== PE 18:2_20:0 ==

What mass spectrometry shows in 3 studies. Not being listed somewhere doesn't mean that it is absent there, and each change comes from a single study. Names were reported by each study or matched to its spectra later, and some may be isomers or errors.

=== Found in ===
  bulb (Allium sativum): 1 study
  fruit (Fragaria x ananassa): 1 study
  aortic valve (Homo sapiens): 1 study
  leaf (Lactuca sativa): 1 study
  fruit (Malus domestica): 1 study
  liver (Mus musculus): 1 study
  liver tumor (Mus musculus): 1 study
  leaf (Ocimum basilicum): 1 study
  fruit (Solanum lycopersicum): 1 study